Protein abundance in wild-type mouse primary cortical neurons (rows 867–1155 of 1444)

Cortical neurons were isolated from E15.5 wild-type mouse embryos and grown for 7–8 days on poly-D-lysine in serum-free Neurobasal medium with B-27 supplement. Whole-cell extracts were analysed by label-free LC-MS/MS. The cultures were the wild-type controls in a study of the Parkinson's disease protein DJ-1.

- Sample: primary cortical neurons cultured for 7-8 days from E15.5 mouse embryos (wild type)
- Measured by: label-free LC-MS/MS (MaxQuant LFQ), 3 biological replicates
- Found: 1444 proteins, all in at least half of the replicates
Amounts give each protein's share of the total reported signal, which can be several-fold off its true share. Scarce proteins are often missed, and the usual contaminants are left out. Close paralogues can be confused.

Bin1: 120 ppm; Pak2: 120 ppm; Eif3l: 120 ppm; Septin6: 120 ppm; Uba2: 120 ppm; Ubr4: 110 ppm; Nrcam: 110 ppm; Lrrc47: 110 ppm; Ykt6: 110 ppm; Rbm39: 110 ppm; Rpl28: 110 ppm; Cdv3: 110 ppm; Thop1: 110 ppm; Dynll1: 110 ppm; Uso1: 110 ppm; Psmd8: 110 ppm; Raly: 110 ppm; Eif4b: 110 ppm; Syn3: 110 ppm; Gna11: 110 ppm; Ube2v1: 110 ppm; Dctn4: 110 ppm; Eci2: 110 ppm; Tsn: 110 ppm; Gaa: 110 ppm; Gcn1: 110 ppm; Itpa: 110 ppm.
Sec23a: 110 ppm; Nup155: 110 ppm; Cars1: 110 ppm; Bzw2: 110 ppm; Rab6a: 110 ppm; Rhot1: 110 ppm; Atp1b2: 110 ppm; Pgrmc2: 110 ppm; Cdc37: 110 ppm; Ak1: 110 ppm; Slc27a4: 110 ppm; Pcbp2: 110 ppm; Fyn: 110 ppm; Pde4dip: 110 ppm; Plppr3: 110 ppm; Rpl38: 110 ppm; Tbca: 110 ppm; Atp5mg: 110 ppm; Eif3f: 110 ppm; Ktn1: 110 ppm; Ewsr1: 100 ppm; Cd47: 100 ppm; Trio: 100 ppm; Egfr: 100 ppm; Mcm2: 100 ppm; Ahcyl1/Ahcyl2: 100 ppm; Arcn1: 100 ppm.
Atp6v1c1: 100 ppm; Mybbp1a: 100 ppm; Rheb: 100 ppm; Pspc1: 100 ppm; Znf512: 100 ppm; Ap1b1: 100 ppm; Ndufc2: 100 ppm; Glod4: 100 ppm; Pcyox1: 100 ppm; Idh3b: 100 ppm; Pgls: 100 ppm; Cdh13: 100 ppm; 9930111J21Rik2: 100 ppm; Eif4g1: 100 ppm; Arhgap35: 100 ppm; Mcm3: 100 ppm; Mpc2: 99 ppm; Gspt1: 98 ppm; Tmed9: 98 ppm; Rap1gds1: 98 ppm; Ube2d2/Ube2d3/Ube2d1/…: 97 ppm; Ndufb9: 97 ppm; Snrpe: 97 ppm; Fis1: 97 ppm; Plaa: 97 ppm; Gatad2b: 97 ppm; Clptm1: 97 ppm.
Rdh11: 96 ppm; Chchd6: 96 ppm; Cycs: 96 ppm; Nipsnap3b: 95 ppm; Spcs2: 94 ppm; Mtcl3: 94 ppm; Tbcb: 94 ppm; Ccdc88a: 94 ppm; Srcin1: 94 ppm; Syngr3: 93 ppm; Eif1ax/Eif1a: 93 ppm; Acot1/Acot2: 93 ppm; Reep5: 93 ppm; Glyr1: 92 ppm; Phpt1: 92 ppm; Fth1: 92 ppm; Cdc5l: 92 ppm; U2af1: 92 ppm; Hmgn2: 92 ppm; Capn2: 91 ppm; Aimp1: 91 ppm; Phyhipl: 91 ppm; Thbs1: 91 ppm; Hcfc1: 91 ppm; Osbpl8: 91 ppm; Qki: 91 ppm; Atad1: 90 ppm.
Smpd3: 90 ppm; Rpl15: 90 ppm; Srgap3: 89 ppm; Gpsm1: 89 ppm; Abcd3: 89 ppm; Nup93: 88 ppm; Nmral1: 88 ppm; Csnk2b: 88 ppm; Apoe: 88 ppm; Gns: 88 ppm; Stt3b: 88 ppm; Pgm2l1: 87 ppm; Mta2: 87 ppm; Fkbp8: 87 ppm; Slc12a5: 86 ppm; Ttyh3: 86 ppm; Eif2s2: 86 ppm; Asrgl1: 86 ppm; Tbcd: 86 ppm; Abce1: 85 ppm; Hars1: 85 ppm; Impdh2: 85 ppm; Ssr4: 85 ppm; Pfdn2: 85 ppm; Ppp1r9b: 85 ppm; Pitrm1: 84 ppm; Sirpa: 84 ppm.
Appl1: 84 ppm; Ctps1: 84 ppm; Eps15l1: 84 ppm; Mapk3: 84 ppm; Ncstn: 83 ppm; Vps26b: 83 ppm; Slc8a1: 83 ppm; Naa15: 83 ppm; Snrpa: 83 ppm; Epb41l3: 83 ppm; Sh3bgrl3: 83 ppm; Btf3: 82 ppm; Ubqln2: 82 ppm; Nudc: 82 ppm; Ipo9: 82 ppm; Nipsnap2: 82 ppm; Scp2: 81 ppm; Xpo7: 81 ppm; Rnps1: 81 ppm; Praf2: 81 ppm; Tcerg1: 81 ppm; Mapk8ip3: 81 ppm; Sec24c: 81 ppm; Uqcrq: 80 ppm; Ssbp1: 80 ppm; Cad: 80 ppm; Ncam2: 79 ppm.
Sf1: 79 ppm; Tspan6: 79 ppm; Prkca: 79 ppm; Arhgef7: 79 ppm; Dync1li2: 79 ppm; Dhcr7: 79 ppm; Cspg5: 79 ppm; Snrpf: 79 ppm; Shtn1: 79 ppm; G3bp2: 79 ppm; Sh3glb1: 79 ppm; Top2a: 78 ppm; Snx2: 78 ppm; Sccpdh: 78 ppm; Gps1: 78 ppm; Ogt: 78 ppm; Ppm1g: 78 ppm; Plxna2: 77 ppm; Agap3: 77 ppm; Atp8a1: 77 ppm; Plxna4: 77 ppm; Tnik: 77 ppm; Samm50: 77 ppm; Ncoa5: 76 ppm; Uba5: 76 ppm; Mta1: 76 ppm; Nrdc: 76 ppm.
Ndrg1: 75 ppm; Thrap3: 75 ppm; Twf1: 75 ppm; Btf3l4: 75 ppm; Irgq: 75 ppm; Arl8b: 75 ppm; Pdxp: 74 ppm; Ctsb: 74 ppm; Prkce: 74 ppm; Nup210: 74 ppm; Map1s: 73 ppm; Cnot1: 73 ppm; Atad3a: 73 ppm; Napg: 73 ppm; Rras2/Rras: 73 ppm; Myg1: 73 ppm; Ppp6c: 72 ppm; Pelp1: 72 ppm; Atp9a: 72 ppm; Zfr: 72 ppm; Nrxn1: 72 ppm; Ddx19a: 71 ppm; Dnm2: 71 ppm; Dek: 71 ppm; Nans: 71 ppm; Sae1: 70 ppm; Bub3: 70 ppm.
Cul3: 70 ppm; Edc4: 70 ppm; Pdhx: 70 ppm; Armc6: 70 ppm; Prkar2a: 69 ppm; Rpl36: 69 ppm; Adsl: 69 ppm; Psmd5: 69 ppm; Sf3b2: 69 ppm; Ube2v2: 68 ppm; Clic1: 68 ppm; Smarca4: 68 ppm; Bclaf1: 68 ppm; Puf60: 68 ppm; Fsd1: 68 ppm; Spr: 68 ppm; Ppp1r7: 67 ppm; Mcm7: 66 ppm; Relch: 66 ppm; Pcna: 66 ppm; Dnm3: 66 ppm; Nudt21: 66 ppm; Dner: 66 ppm; Iars2: 66 ppm; Acin1: 66 ppm; Gtpbp1: 66 ppm; Emc2: 65 ppm.
Tomm22: 65 ppm; Glrx5: 65 ppm; Fkbp3: 65 ppm; Dad1: 65 ppm; Elavl2: 65 ppm; Ube3a: 64 ppm; Txn: 64 ppm; Exoc4: 64 ppm; Arl6ip1: 64 ppm; Map1a: 64 ppm; Eif3h: 63 ppm; Ubap2l: 63 ppm; Acsl4: 63 ppm; Ndufv2: 63 ppm; Timm50: 63 ppm; Sel1l: 63 ppm; Rph3a: 62 ppm; Kras: 62 ppm; Bcl2l13: 62 ppm; Eif4a2: 62 ppm; Tomm34: 61 ppm; Snx3: 61 ppm; Ppp1cb: 61 ppm; Sec13: 61 ppm; Tusc3: 61 ppm; Eloc: 61 ppm; Itgb1: 60 ppm.
Ppil1: 60 ppm; Lrrc4b: 60 ppm; Wasf1: 60 ppm; Maoa: 59 ppm; Plxnb2: 59 ppm; Etfdh: 59 ppm; Rabgap1: 59 ppm; Dlgap4: 59 ppm; Agk: 58 ppm; Mtch1: 58 ppm; Kctd12: 58 ppm; Git1: 58 ppm; Sgpl1: 58 ppm; Ppfia3: 57 ppm; Trim3: 57 ppm; Hdac2: 57 ppm; Eif2a: 57 ppm; Bax: 57 ppm; Snw1: 57 ppm.